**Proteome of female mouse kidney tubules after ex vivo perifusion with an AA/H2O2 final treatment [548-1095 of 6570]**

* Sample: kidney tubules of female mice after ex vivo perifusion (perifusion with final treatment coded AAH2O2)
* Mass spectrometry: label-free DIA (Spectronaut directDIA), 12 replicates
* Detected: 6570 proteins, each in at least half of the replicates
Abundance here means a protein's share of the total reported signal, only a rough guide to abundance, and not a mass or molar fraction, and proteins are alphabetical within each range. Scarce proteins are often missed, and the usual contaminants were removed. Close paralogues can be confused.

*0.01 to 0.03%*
* Arylacetamide deacetylase (Aadac)
* Putative protein-lysine deacylase ABHD14B (Abhd14b)
* 3-ketoacyl-CoA thiolase A, peroxisomal (Acaa1a)
* Acetyl-CoA acetyltransferase, cytosolic (Acat2)
* Acyl-CoA-binding domain-containing protein 5 (Acbd5)
* ATP-citrate synthase (Acly)
* Acyl-coenzyme A amino acid N-acyltransferase 2 (Acnat2)
* Peroxisomal succinyl-coenzyme A thioesterase (Acot4)
* Acyl-coenzyme A thioesterase 9, mitochondrial (Acot9)
* Peroxisomal acyl-coenzyme A oxidase 1 (Acox1)
* Peroxisomal acyl-coenzyme A oxidase 3 (Acox3)
* Lysophosphatidic acid phosphatase type 6 (Acp6)
* Medium-chain acyl-CoA ligase ACSF2, mitochondrial (Acsf2)
* Malonate--CoA ligase ACSF3, mitochondrial (Acsf3)
* Acyl-coenzyme A synthetase ACSM1, mitochondrial (Acsm1)
* Beta-centractin (Actr1b)
* Actin-related protein 2 (Actr2)
* Actin-related protein 3 (Actr3)
* Aminoacylase-1 (Acy1)
* Alpha-adducin (Add1)
* Gamma-adducin (Add3)
* Alcohol dehydrogenase 1 (Adh1)
* Hydroxyacid-oxoacid transhydrogenase, mitochondrial (Adhfe1)
* Mitochondrial inner membrane m-AAA protease component AFG3L2 (Afg3l2)
* Allograft inflammatory factor 1-like (Aif1l)
* Aldo-keto reductase family 1, member B10 (Akr1b10)
* Aldo-keto reductase family 1, member C19 (Akr1c19)
* 1,5-anhydro-D-fructose reductase (Akr1e2)
* Aflatoxin B1 aldehyde reductase member 2 (Akr7a2)
* Delta-aminolevulinic acid dehydratase (Alad)
* Albumin (Alb)
* Aldehyde dehydrogenase family 3 member A2 (Aldh3a2)
* Protein amnionless (Amn)
* Aminomethyltransferase, mitochondrial (Amt)
* Anaphase-promoting complex subunit 4 (Anapc4)
* Ankyrin-3 (Ank3)
* Acidic leucine-rich nuclear phosphoprotein 32 family member A (Anp32a)
* Annexin A11 (Anxa11)
* Annexin A2 (Anxa2)
* Annexin A4 (Anxa4)
* Annexin A7 (Anxa7)
* AP-1 complex subunit beta-1 (Ap1b1)
* AP-1 complex subunit gamma-1 (Ap1g1)
* AP-2 complex subunit beta (Ap2b1)
* AP-2 complex subunit mu (Ap2m1)
* Adipocyte plasma membrane-associated protein (Apmap)
* MICOS complex subunit Mic26 (Apoo)
* ADP-ribosylation factor 5 (Arf5)
* ADP-ribosylation factor 6 (Arf6)
* Arfaptin-2 (Arfip2)
* Rho GTPase-activating protein 1 (Arhgap1)
* Rho GDP-dissociation inhibitor 1 (Arhgdia)
* ADP-ribosylation factor-like protein 8B (Arl8b)
* Actin-related protein 2/3 complex subunit 1A (Arpc1a)
* Actin-related protein 2/3 complex subunit 1B (Arpc1b)
* Actin-related protein 2/3 complex subunit 4 (Arpc4)
* Actin-related protein 2/3 complex subunit 5 (Arpc5)
* Arylsulfatase B (Arsb)
* Arsenite methyltransferase (As3mt)
* Histone-lysine N-methyltransferase ASH1L (Ash1l)
* Plasma membrane calcium-transporting ATPase 1 (Atp2b1)
* ATP synthase peripheral stalk subunit F6, mitochondrial (Atp5pf)
* V-type proton ATPase subunit d 1 (Atp6v0d1)
* V-type proton ATPase subunit C 2 (Atp6v1c2)
* V-type proton ATPase subunit F (Atp6v1f)
* V-type proton ATPase subunit G 3 (Atp6v1g3)
* Phospholipid-transporting ATPase IA (Atp8a1)
* Phospholipid-transporting ATPase (Atp8b4)
* Methylglutaconyl-CoA hydratase, mitochondrial (Auh)
* B-cell receptor-associated protein 31 (Bcap31)
* Bcl-2-like protein 13 (Bcl2l13)
* D-beta-hydroxybutyrate dehydrogenase, mitochondrial (Bdh1)
* Betaine--homocysteine S-methyltransferase 1 (Bhmt)
* Biliverdin reductase A (Blvra)
* 3'(2'),5'-bisphosphate nucleotidase 1 (Bpnt1)
* Barttin (Bsnd)
* Transcription factor BTF3 homolog 4 (Btf3l4)
* eIF5-mimic protein 2 (Bzw1)
* Complement component 1 Q subcomponent-binding protein, mitochondrial (C1qbp)
* Phospholipid transfer protein C2CD2L (C2cd2l)
* Carbonic anhydrase 15 (Ca15)
* Carbonic anhydrase 5B, mitochondrial (Ca5b)
* Calbindin (Calb1)
* Adenylyl cyclase-associated protein 1 (Cap1)
* Caprin-1 (Caprin1)
* F-actin-capping protein subunit alpha-2 (Capza2)
* Carbonyl reductase [NADPH] 3 (Cbr3)
* 3-oxoacyl-[acyl-carrier-protein] reductase (Cbr4)
* Coiled-coil domain-containing protein 90B, mitochondrial (Ccdc90b)
* T-complex protein 1 subunit beta (Cct2)
* T-complex protein 1 subunit delta (Cct4)
* T-complex protein 1 subunit epsilon (Cct5)
* T-complex protein 1 subunit zeta (Cct6a)
* T-complex protein 1 subunit eta (Cct7)
* T-complex protein 1 subunit theta (Cct8)
* Cytidine deaminase (Cda)
* Cell division control protein 42 homolog (Cdc42)
* Cadherin-related family member 5 (Cdhr5)
* Cingulin-like protein 1 (Cgnl1)
* MICOS complex subunit Mic25 (Chchd6)
* Charged multivesicular body protein 4b (Chmp4b)
* Cholinephosphotransferase 1 (Chpt1)
* CDGSH iron-sulfur domain-containing protein 3, mitochondrial (Cisd3)
* Clathrin interactor 1 (Clint1)
* Mitochondrial disaggregase (Clpb)
* ATP-dependent Clp protease proteolytic subunit, mitochondrial (Clpp)
* Citramalyl-CoA lyase, mitochondrial (Clybl)
* Carboxymethylenebutenolidase homolog (Cmbl)
* UMP-CMP kinase (Cmpk1)
* Calponin-3 (Cnn3)
* Cytochrome c oxidase assembly factor 3 homolog, mitochondrial (Coa3)
* Collagen alpha-1(I) chain (Col1a1)
* Collagen alpha-2(I) chain (Col1a2)
* Collagen alpha-4(IV) chain (Col4a4)
* Col4a5 protein (Col4a5)
* Collagen alpha-2(VI) chain (Col6a2)
* Collagen, type VI, alpha 3 (Col6a3)
* Catechol O-methyltransferase (Comt)
* Catechol O-methyltransferase domain-containing protein 1 (Comtd1)
* Coatomer subunit alpha (Copa)
* Coenzyme Q10A (Coq10a)
* Ubiquinone biosynthesis protein COQ4 homolog, mitochondrial (Coq4)
* NADPH-dependent 3-demethoxyubiquinone 3-hydroxylase, mitochondrial (Coq7)
* Atypical kinase COQ8A, mitochondrial (Coq8a)
* Cytochrome c oxidase assembly protein COX20, mitochondrial (Cox20)
* Carnitine O-palmitoyltransferase 1, muscle isoform (Cpt1b)
* Carnitine O-palmitoyltransferase 2, mitochondrial (Cpt2)
* Carnitine O-acetyltransferase (Crat)
* Cysteine and glycine-rich protein 1 (Csrp1)
* Cystathionine gamma-lyase (Cth)
* Catenin alpha-1 (Ctnna1)
* Catenin beta-1 (Ctnnb1)
* Catenin delta-1 (Ctnnd1)
* Src substrate cortactin (Cttn)
* Cytochrome P450 2D26 (Cyp2d26)
* Cytochrome P450 2J5 (Cyp2j5)
* Cytochrome P450 4A10 (Cyp4a10)
* Cytochrome P450 4A14 (Cyp4a14)
* Aspartate--tRNA ligase, cytoplasmic (Dars1)
* Dynactin subunit 2 (Dctn2)
* Aromatic-L-amino-acid decarboxylase (Ddc)
* D-dopachrome decarboxylase (Ddt)
* ATP-dependent RNA helicase DDX1 (Ddx1)
* Probable ATP-dependent RNA helicase DDX17 (Ddx17)
* Probable ATP-dependent RNA helicase DDX28 (Ddx28)
* Spliceosome RNA helicase Ddx39b (Ddx39b)
* Dihydrofolate reductase (Dhfr)
* Dehydrogenase/reductase SDR family member 1 (Dhrs1)
* 2-oxoadipate dehydrogenase complex component E1 (Dhtkd1)
* Disks large homolog 1 (Dlg1)
* Dimethylglycine dehydrogenase, mitochondrial (Dmgdh)
* Dematin (Dmtn)
* DnaJ homolog subfamily A member 3, mitochondrial (Dnaja3)
* Dynamin-1-like protein (Dnm1l)
* Aspartyl aminopeptidase (Dnpep)
* Dipeptidase 1 (Dpep1)
* Dipeptidyl peptidase 2 (Dpp7)
* Dihydropyrimidinase-related protein 2 (Dpysl2)
* Destrin (Dstn)
* Cytoplasmic dynein 1 heavy chain 1 (Dync1h1)
* Cytoplasmic dynein 1 light intermediate chain 1 (Dync1li1)
* Enoyl-CoA hydratase domain-containing protein 3, mitochondrial (Echdc3)
* Enoyl-CoA delta isomerase 1, mitochondrial (Eci1)
* Enoyl-CoA delta isomerase 2 (Eci2)
* Enoyl-CoA delta isomerase 3, peroxisomal (Eci3)
* Evolutionarily conserved signaling intermediate in Toll pathway, mitochondrial (Ecsit)
* Elongation factor 1-beta (Eef1b)
* Elongation factor 1-delta (Eef1d)
* Elongation factor 1-gamma (Eef1g)
* EH domain-containing protein 1 (Ehd1)
* EH domain-containing protein 3 (Ehd3)
* Eukaryotic translation initiation factor 2 subunit 1 (Eif2s1)
* Eukaryotic translation initiation factor 3 subunit A (Eif3a)
* Eukaryotic translation initiation factor 3 subunit E (Eif3e)
* Eukaryotic initiation factor 4A-I (Eif4a1)
* Eukaryotic translation initiation factor 4 gamma 1 (Eif4g1)
* ELAV-like protein 1 (Elavl1)
* Elongin-B (Elob)
* ER membrane protein complex subunit 2 (Emc2)
* Echinoderm microtubule-associated protein-like 2 (Eml2)
* Protein 4.1 (Epb41)
* Band 4.1-like protein 3 (Epb41l3)
* Bifunctional epoxide hydrolase 2 (Ephx2)
* Erlin-2 (Erlin2)
* Endoplasmic reticulum resident protein 44 (Erp44)
* Junctional adhesion molecule A (F11r)
* Protein FAM117B (Fam117b)
* Protein FAM136A (Fam136a)
* Protein FAM151A (Fam151a)
* Protein FAM162A (Fam162a)
* Protein FAM210A (Fam210a)
* Protein FAM234A (Fam234a)
* Phenylalanine--tRNA ligase alpha subunit (Farsa)
* Phenylalanine--tRNA ligase beta subunit (Farsb)
* NADPH:adrenodoxin oxidoreductase, mitochondrial (Fdxr)
* Ferrochelatase, mitochondrial (Fech)
* Fermitin family homolog 2 (Fermt2)
* Four and a half LIM domains protein 2 (Fhl2)
* Peptidyl-prolyl cis-trans isomerase FKBP1A (Fkbp1a)
* Peptidyl-prolyl cis-trans isomerase FKBP2 (Fkbp2)
* Peptidyl-prolyl cis-trans isomerase FKBP3 (Fkbp3)
* Peptidyl-prolyl cis-trans isomerase FKBP4 (Fkbp4)
* Peptidyl-prolyl cis-trans isomerase FKBP5 (Fkbp5)
* Filamin-A (Flna)
* Flotillin-1 (Flot1)
* Flavin-containing monooxygenase 1 (Fmo1)
* Dimethylaniline monooxygenase [N-oxide-forming] 2 (Fmo2)
* Glutamate carboxypeptidase 2 (Folh1)
* Folate receptor alpha (Folr1)
* FUN14 domain-containing protein 2 (Fundc2)
* RNA-binding protein FUS (Fus)
* Frataxin, mitochondrial (Fxn)
* Gamma-aminobutyric acid receptor-associated protein-like 2 (Gabarapl2)
* Galactose mutarotase (Galm)
* Glutamate--cysteine ligase regulatory subunit (Gclm)
* ATPase GET3 (Get3)
* Elongation factor G, mitochondrial (Gfm1)
* ADP-ribosylation factor-binding protein GGA1 (Gga1)
* Growth hormone-inducible transmembrane protein (Ghitm)
* PDZ domain-containing protein GIPC2 (Gipc2)
* Golgi apparatus protein 1 (Glg1)
* Lactoylglutathione lyase (Glo1)
* Glyoxalase domain-containing protein 4 (Glod4)
* Glycerate kinase (Glyctk)
* Glia maturation factor beta (Gmfb)
* Guanine nucleotide-binding protein G(i) subunit alpha-2 (Gnai2)
* Guanine nucleotide-binding protein G(q) subunit alpha (Gnaq)
* Glucosamine-6-phosphate deaminase 1 (Gnpda1)
* Glycerol-3-phosphate dehydrogenase, mitochondrial (Gpd2)
* Gephyrin (Gphn)
* G-protein coupled receptor family C group 5 member C (Gprc5c)
* Phospholipid hydroperoxide glutathione peroxidase GPX4 (Gpx4)
* Eukaryotic peptide chain release factor GTP-binding subunit ERF3A (Gspt1)
* Glutathione reductase, mitochondrial (Gsr)
* Glutathione synthetase (Gss)
* Glutathione S-transferase kappa 1 (Gstk1)
* Glutathione S-transferase Mu 1 (Gstm1)
* Glutathione S-transferase Mu 5 (Gstm5)
* Glutathione S-transferase omega-1 (Gsto1)
* Glutathione S-transferase theta-1 (Gstt1)
* Glutathione S-transferase theta-2 (Gstt2)
* Histone H1.1 (H1-1)
* Hepatoma-derived growth factor (Hdgf)
* Haloacid dehalogenase-like hydrolase domain-containing protein 3 (Hdhd3)
* Vigilin (Hdlbp)
* High mobility group protein B1 (Hmgb1)
* Hydroxymethylglutaryl-CoA synthase, mitochondrial (Hmgcs2)
* Heterogeneous nuclear ribonucleoprotein A1 (Hnrnpa1)
* Heterogeneous nuclear ribonucleoproteins C1/C2 (Hnrnpc)
* Heterogeneous nuclear ribonucleoprotein D0 (Hnrnpd)
* Heterogeneous nuclear ribonucleoprotein H2 (Hnrnph2)
* Heterogeneous nuclear ribonucleoprotein K (Hnrnpk)
* Heterogeneous nuclear ribonucleoprotein M (Hnrnpm)
* Heterogeneous nuclear ribonucleoprotein U-like protein 2 (Hnrnpul2)
* Heterochromatin protein 1-binding protein 3 (Hp1bp3)
* 4-hydroxyphenylpyruvate dioxygenase (Hpd)
* Iron-sulfur cluster co-chaperone protein HscB (Hscb)
* 3 beta-hydroxysteroid dehydrogenase/Delta 5-->4-isomerase type 3 (Hsd3b3)
* Endoplasmin (Hsp90b1)
* Hydroxylysine kinase (Hykk)
* Hypoxia up-regulated protein 1 (Hyou1)
* Isoamyl acetate-hydrolyzing esterase 1 homolog (Iah1)
* Isoleucine--tRNA ligase, mitochondrial (Iars2)
* Scaffold protein ILK (Ilk)
* Inositol monophosphatase 1 (Impa1)
* Indolethylamine N-methyltransferase (Inmt)
* Integrator complex subunit 6-like (Ints6l)
* Ras GTPase-activating-like protein IQGAP1 (Iqgap1)
* Ras GTPase-activating-like protein IQGAP2 (Iqgap2)
* Iron-sulfur cluster assembly 1 homolog, mitochondrial (Isca1)
* Iron-sulfur cluster assembly enzyme ISCU (Iscu)
* Isochorismatase domain-containing protein 1 (Isoc1)
* Intersectin-2 (Itsn2)
* KH domain-containing, RNA-binding, signal transduction-associated protein 1 (Khdrbs1)
* Ketohexokinase (Khk)
* Far upstream element-binding protein 2 (Khsrp)
* Kallikrein-1 (Klk1)
* Importin subunit beta-1 (Kpnb1)
* Keratin, type I cytoskeletal 18 (Krt18)
* L-2-hydroxyglutarate dehydrogenase, mitochondrial (L2hgdh)
* Serine beta-lactamase-like protein LACTB, mitochondrial (Lactb)
* Laminin subunit beta-1 (Lamb1)
* Lysosome-associated membrane glycoprotein 1 (Lamp1)
* Lysosome-associated membrane glycoprotein 2 (Lamp2)
* Probable leucine--tRNA ligase, mitochondrial (Lars2)
* Delta(14)-sterol reductase LBR (Lbr)
* Mitochondrial proton/calcium exchanger protein (Letm1)
* Protein ERGIC-53 (Lman1)
* Vesicular integral-membrane protein VIP36 (Lman2)
* Lamin-B2 (Lmnb2)
* Lon protease homolog, mitochondrial (Lonp1)
* Lipoma-preferred partner homolog (Lpp)
* Leukotriene A-4 hydrolase (Lta4h)
* LYR motif-containing protein 4 (Lyrm4)
* Cation-dependent mannose-6-phosphate receptor (M6pr)
* Protein mago nashi homolog (Magoh)
* Dolichyl-diphosphooligosaccharide--protein glycosyltransferase subunit MAGT1 (Magt1)
* Amine oxidase [flavin-containing] A (Maoa)
* Mitogen-activated protein kinase kinase kinase 5 (Map3k5)
* Microtubule-associated protein RP/EB family member 2 (Mapre2)
* NADP-dependent malic enzyme (Me1)
* NADP-dependent malic enzyme, mitochondrial (Me3)
* Methyl-CpG-binding protein 2 (Mecp2)
* Enoyl-[acyl-carrier-protein] reductase, mitochondrial (Mecr)
* Meprin A subunit alpha (Mep1a)
* Methyltransferase-like 26 (Mettl26)
* MICOS complex subunit Mic10 (Micos10)
* MICOS complex subunit MIC13 (Micos13)
* Malectin (Mlec)
* Malonyl-CoA decarboxylase, mitochondrial (Mlycd)
* Methylmalonic aciduria type A homolog, mitochondrial (Mmaa)
* Neprilysin (Mme)
* Methylmalonyl-CoA mutase, mitochondrial (Mmut)
* Mannose-P-dolichol utilization defect 1 protein (Mpdu1)
* 55 kDa erythrocyte membrane protein (Mpp1)
* Mpv17-like protein (Mpv17l)
* Large ribosomal subunit protein uL11m (Mrpl11)
* Large ribosomal subunit protein bL12m (Mrpl12)
* Large ribosomal subunit protein bL17m (Mrpl17)
* Large ribosomal subunit protein uL24m (Mrpl24)
* Large ribosomal subunit protein bL9m (Mrpl9)
* Small ribosomal subunit protein mS22 (Mrps22)
* Small ribosomal subunit protein uS5m (Mrps5)
* Moesin (Msn)
* Methionine-R-sulfoxide reductase B2, mitochondrial (Msrb2)
* Mitochondrial carrier homolog 1 (Mtch1)
* Microtubule cross-linking factor 1 (Mtcl1)
* Protein LYRIC (Mtdh)
* Mitochondrial fission process protein 1 (Mtfp1)
* Metaxin-1 (Mtx1)
* Metaxin-2 (Mtx2)
* Major urinary protein 1 (Mup1)
* Myosin regulatory light chain 12B (Myl12b)
* Myosin light chain 6B (Myl6b)
* Unconventional myosin-Ic (Myo1c)
* Unconventional myosin-Id (Myo1d)
* NAD kinase 2, mitochondrial (Nadk2)
* Nicotinamide phosphoribosyltransferase (Nampt)
* Alpha-soluble NSF attachment protein (Napa)
* Napsin-A (Napsa)
* N-acetyltransferase family 8 member 7 (Nat8f7)
* ATP-dependent (S)-NAD(P)H-hydrate dehydratase (Naxd)
* NAD(P)H-hydrate epimerase (Naxe)
* Nucleolin (Ncl)
* BOS complex subunit NCLN (Ncln)
* NADH dehydrogenase [ubiquinone] 1 alpha subcomplex subunit 5 (Ndufa5)
* NADH dehydrogenase [ubiquinone] 1 alpha subcomplex subunit 8 (Ndufa8)
* Acyl carrier protein, mitochondrial (Ndufab1)
* Complex I intermediate-associated protein 30, mitochondrial (Ndufaf1)
* NADH dehydrogenase [ubiquinone] 1 alpha subcomplex assembly factor 4 (Ndufaf4)
* Protein arginine methyltransferase NDUFAF7, mitochondrial (Ndufaf7)
* NADH dehydrogenase [ubiquinone] 1 beta subcomplex subunit 6 (Ndufb6)
* NADH dehydrogenase [ubiquinone] 1 beta subcomplex subunit 9 (Ndufb9)
* NADH dehydrogenase [ubiquinone] iron-sulfur protein 2, mitochondrial (Ndufs2)
* NADH dehydrogenase [ubiquinone] flavoprotein 2, mitochondrial (Ndufv2)
* Cysteine desulfurase (Nfs1)
* NFU1 iron-sulfur cluster scaffold homolog, mitochondrial (Nfu1)
* Nidogen-1 (Nid1)
* Protein NipSnap homolog 1 (Nipsnap1)
* Protein NipSnap homolog 2 (Nipsnap2)
* Deaminated glutathione amidase (Nit1)
* Omega-amidase NIT2 (Nit2)
* Nucleoside diphosphate kinase A (Nme1)
* Nucleoside diphosphate kinase 3 (Nme3)
* BOS complex subunit NOMO1 (Nomo1)
* Neuroplastin (Nptn)
* NAD(P)H dehydrogenase [quinone] 1 (Nqo1)
* GTPase NRas (Nras)
* Vesicle-fusing ATPase (Nsf)
* NSFL1 cofactor p47 (Nsfl1c)
* OCIA domain-containing protein 1 (Ociad1)
* 5-oxoprolinase (Oplah)
* Polyadenylate-binding protein 1 (Pabpc1)
* Bifunctional phosphoribosylaminoimidazole carboxylase/phosphoribosylaminoimidazole succinocarboxamide synthetase (Paics)
* PALM2-AKAP2 fusion protein (Pakap)
* Programmed cell death protein 10 (Pdcd10)
* Programmed cell death 6-interacting protein (Pdcd6ip)
* Protein disulfide-isomerase A4 (Pdia4)
* Protein disulfide-isomerase A6 (Pdia6)
* [Pyruvate dehydrogenase (acetyl-transferring)] kinase isozyme 2, mitochondrial (Pdk2)
* Phosphatidylethanolamine-binding protein 1 (Pebp1)
* Xaa-Pro dipeptidase (Pepd)
* Profilin-1 (Pfn1)
* Phosphoglycerate mutase 2 (Pgam2)
* 6-phosphogluconate dehydrogenase, decarboxylating (Pgd)
* 6-phosphogluconolactonase (Pgls)
* Phosphoglucomutase-1 (Pgm1)
* Phosphatidylinositol 5-phosphate 4-kinase type-2 gamma (Pip4k2c)
* Presequence protease, mitochondrial (Pitrm1)
* Pleckstrin homology domain-containing family A member 6 (Plekha6)
* Proteolipid protein 2 (Plp2)
* Pyridoxal phosphate homeostasis protein (Plpbp)
* Purine nucleoside phosphorylase (Pnp)
* Peptidyl-prolyl cis-trans isomerase F, mitochondrial (Ppif)
* Serine/threonine-protein phosphatase PP1-alpha catalytic subunit (Ppp1ca)
* Serine/threonine-protein phosphatase PP1-beta catalytic subunit (Ppp1cb)
* cAMP-dependent protein kinase type II-alpha regulatory subunit (Prkar2a)
* Pre-mRNA-processing factor 19 (Prpf19)
* Phosphoribosyl pyrophosphate synthase-associated protein 2 (Prpsap2)
* Proteasome subunit alpha type-1 (Psma1)
* Proteasome subunit alpha type-2 (Psma2)
* Proteasome subunit alpha type-3 (Psma3)
* Proteasome subunit alpha type-4 (Psma4)
* Proteasome subunit alpha type-7 (Psma7)
* Proteasome subunit beta type-1 (Psmb1)
* Proteasome subunit beta type-4 (Psmb4)
* Proteasome subunit beta type-5 (Psmb5)
* Proteasome subunit beta type-6 (Psmb6)
* Proteasome subunit beta type-7 (Psmb7)
* 26S proteasome regulatory subunit 4 (Psmc1)
* 26S proteasome regulatory subunit 7 (Psmc2)
* 26S proteasome non-ATPase regulatory subunit 11 (Psmd11)
* 26S proteasome non-ATPase regulatory subunit 13 (Psmd13)
* 26S proteasome non-ATPase regulatory subunit 2 (Psmd2)
* 26S proteasome non-ATPase regulatory subunit 6 (Psmd6)
* Polypyrimidine tract-binding protein 1 (Ptbp1)
* Prostaglandin E synthase 2 (Ptges2)
* Prostaglandin reductase 2 (Ptgr2)
* Prostaglandin reductase-3 (Ptgr3)
* Transcriptional activator protein Pur-alpha (Pura)
* Peroxisomal membrane protein 2 (Pxmp2)
* Pyridine nucleotide-disulfide oxidoreductase domain-containing protein 2 (Pyroxd2)
* UPF0598 protein C8orf82 homolog (Q8VE95)
* Ras-related protein Rab-10 (Rab10)
* Ras-related protein Rab-14 (Rab14)
* Ras-related protein Rab-18 (Rab18)
* Ras-related protein Rab-2A (Rab2a)
* Ras-related protein Rab-6A (Rab6a)
* Small ribosomal subunit protein RACK1 (Rack1)
* UV excision repair protein RAD23 homolog B (Rad23b)
* Ras-related protein Ral-A (Rala)
* RNA-binding motif protein, X chromosome (Rbmx)
* Renin-1 (Ren1)
* Ammonium transporter Rh type B (Rhbg)
* Regulator of microtubule dynamics protein 1 (Rmdn1)
* Reactive oxygen species modulator 1 (Romo1)
* Large ribosomal subunit protein uL5 (Rpl11)
* Large ribosomal subunit protein uL11 (Rpl12)
* Large ribosomal subunit protein uL13 (Rpl13a)
* Large ribosomal subunit protein eL14 (Rpl14)
* Large ribosomal subunit protein eL20 (Rpl18a)
* Large ribosomal subunit protein eL21 (Rpl21)
* Large ribosomal subunit protein uL23 (Rpl23a)
* Large ribosomal subunit protein uL24 (Rpl26)
* Large ribosomal subunit protein eL27 (Rpl27)
* Large ribosomal subunit protein eL29 (Rpl29)
* Large ribosomal subunit protein eL34 (Rpl34)
* Large ribosomal subunit protein eL36 (Rpl36)
* Large ribosomal subunit protein eL38 (Rpl38)
* Large ribosomal subunit protein uL6 (Rpl9)
* Large ribosomal subunit protein uL10 (Rplp0)
* Dolichyl-diphosphooligosaccharide--protein glycosyltransferase subunit 2 (Rpn2)
* Small ribosomal subunit protein eS12 (Rps12)
* Small ribosomal subunit protein uS15 (Rps13)
* Small ribosomal subunit protein uS5 (Rps2)
* Small ribosomal subunit protein uS10 (Rps20)
* Small ribosomal subunit protein uS12 (Rps23)
* Small ribosomal subunit protein eS27 (Rps27)
* Small ribosomal subunit protein eS27-like (Rps27l)
* Small ribosomal subunit protein uS14 (Rps29)
* Ras-related protein R-Ras (Rras)
* RNA-splicing ligase RtcB homolog (Rtcb)
* Reticulon-4 (Rtn4)
* NAD(P)H oxidoreductase RTN4IP1, mitochondrial (Rtn4ip1)
* Phosphatidylinositol-3-phosphatase SAC1 (Sacm1l)
* Small COPII coat GTPase SAR1B (Sar1b)
* Scinderin (Scin)
* Selenocysteine lyase (Scly)
* Protein SCO1 homolog, mitochondrial (Sco1)
* Succinate dehydrogenase cytochrome b560 subunit, mitochondrial (Sdhc)
* Succinate dehydrogenase [ubiquinone] cytochrome b small subunit, mitochondrial (Sdhd)
* Epimerase family protein SDR39U1 (Sdr39u1)
* Protein transport protein Sec61 subunit beta (Sec61b)
* Selenide, water dikinase 2 (Sephs2)
* Protein SET (Set)
* Serine hydroxymethyltransferase, cytosolic (Shmt1)
* Nucleotide exchange factor SIL1 (Sil1)
* S-phase kinase-associated protein 1 (Skp1)
* Solute carrier family 12 member 3 (Slc12a3)
* Na(+)/dicarboxylate cotransporter 3 (Slc13a3)
* Monocarboxylate transporter 10 (Slc16a10)
* Mitochondrial 2-oxodicarboxylate carrier (Slc25a21)
* Mitochondrial glutamate carrier 1 (Slc25a22)
* Mitochondrial adenyl nucleotide antiporter SLC25A23 (Slc25a23)
* Mitochondrial coenzyme A transporter SLC25A42 (Slc25a42)
* Solute carrier family 25 member 45 (Slc25a45)
* Solute carrier family 37 (Glucose-6-phosphate transporter), member 4 (Slc37a4)
* Amino acid transporter heavy chain SLC3A1 (Slc3a1)
* Sodium-coupled monocarboxylate transporter 2 (Slc5a12)
* Large neutral amino acids transporter small subunit 2 (Slc7a8)
* Staphylococcal nuclease domain-containing protein 1 (Snd1)
* Small nuclear ribonucleoprotein Sm D2 (Snrpd2)
* Sorting nexin-6 (Snx6)
* Serine/arginine-rich splicing factor 1 (Srsf1)
* Serine/arginine-rich splicing factor 2 (Srsf2)
* Serine/arginine-rich splicing factor 7 (Srsf7)
* Lupus La protein homolog (Ssb)
* Single-stranded DNA-binding protein, mitochondrial (Ssbp1)
* Hsc70-interacting protein (St13)
* Stress-induced-phosphoprotein 1 (Stip1)
* Stomatin-like protein 2, mitochondrial (Stoml2)
* Syntaxin-7 (Stx7)
* Syntaxin-binding protein 2 (Stxbp2)
* Succinyl-CoA:glutarate CoA-transferase (Sugct)
* Sulfite oxidase, mitochondrial (Suox)
* Translational activator of cytochrome c oxidase 1 (Taco1)
* TAR DNA-binding protein 43 (Tardbp)
* Tubulin-specific chaperone A (Tbca)
* T-complex protein 1 subunit alpha (Tcp1)
* Very-long-chain enoyl-CoA reductase (Tecr)
* TFG protein (Tfg)
* Threonine synthase-like 2 (Thnsl2)
* Mitochondrial import inner membrane translocase subunit Tim10 (Timm10)
* Mitochondrial import inner membrane translocase subunit Tim8 B (Timm8b)
* Tubulointerstitial nephritis antigen-like (Tinagl1)
* Talin-1 (Tln1)
* Transmembrane emp24 domain-containing protein 10 (Tmed10)
* Transmembrane emp24 domain-containing protein 4 (Tmed4)
* Voltage-gated monoatomic cation channel TMEM109 (Tmem109)
* Transmembrane protein 126A (Tmem126a)
* Transmembrane protein 33 (Tmem33)
* Tropomodulin-3 (Tmod3)
* Thiol S-methyltransferase TMT1B (Tmt1b)
* Mitochondrial import receptor subunit TOM40B (Tomm40l)
* Mitochondrial import receptor subunit TOM5 homolog (Tomm5)
* Mitochondrial import receptor subunit TOM70 (Tomm70)
* Tropomyosin alpha-1 chain (Tpm1)
* Tropomyosin alpha-4 chain (Tpm4)
* Tetraspanin-8 (Tspan8)
* Tetratricopeptide repeat protein 38 (Ttc38)
* Transthyretin (Ttr)
* Thioredoxin domain-containing protein 12 (Txndc12)
* U2 snRNP-associated SURP motif-containing protein (U2surp)
* UDP-N-acetylhexosamine pyrophosphorylase-like protein 1 (Uap1l1)
* Ubiquitin-like modifier-activating enzyme 1 (Uba1)
* Ubiquitin-conjugating enzyme E2 L3 (Ube2l3)
* Ubiquitin-conjugating enzyme E2 variant 1 (Ube2v1)
* UDP-glucose 6-dehydrogenase (Ugdh)
* UTP--glucose-1-phosphate uridylyltransferase (Ugp2)
* Vesicle-associated membrane protein 8 (Vamp8)
* Vesicle-associated membrane protein-associated protein B (Vapb)
* Pantetheinase (Vnn1)
* Vacuolar protein sorting-associated protein 35 (Vps35)
* Xylulose kinase (Xylb)
* 14-3-3 protein gamma (Ywhag)
* 14-3-3 protein eta (Ywhah)
* Zinc finger C2HC domain-containing protein 1A (Zc2hc1a)
* Zinc finger FYVE domain-containing protein (Zfyve9)